Trypanosoma cruzi C4B63_113g39 Putative MRB1-associated protein

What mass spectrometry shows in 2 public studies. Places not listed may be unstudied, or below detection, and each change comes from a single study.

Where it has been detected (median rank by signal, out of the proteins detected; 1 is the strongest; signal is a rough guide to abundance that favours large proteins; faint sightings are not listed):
- cultured cells [rank 360 of 3200 (1 study)]
- cultured cells (Trypanosoma cruzi with Rattus norvegicus) [rank 520 of 3100 (1 study)]
- trypomastigotes [rank 720 of 2300 (1 study)]

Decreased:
- Trypanosoma cruzi Sylvio X10 metacyclic trypomastigotes purified from culture vs Trypanosoma cruzi Sylvio X10 epimastigotes from axenic culture; metacyclic trypomastigotes vs epimastigotes: 2x (n=4)
- Trypanosoma cruzi Sylvio X10 amastigotes purified from infected H9-C2 cardiomyocyte cultures vs Trypanosoma cruzi Sylvio X10 epimastigotes from axenic culture; amastigotes vs epimastigotes: 1.4x (n=4)
- Trypanosoma cruzi Sylvio X10 cell culture-derived trypomastigotes from infected H9-C2 cardiomyocyte cultures vs Trypanosoma cruzi Sylvio X10 epimastigotes from axenic culture; cell-derived trypomastigotes vs epimastigotes: 1.5x (n=4)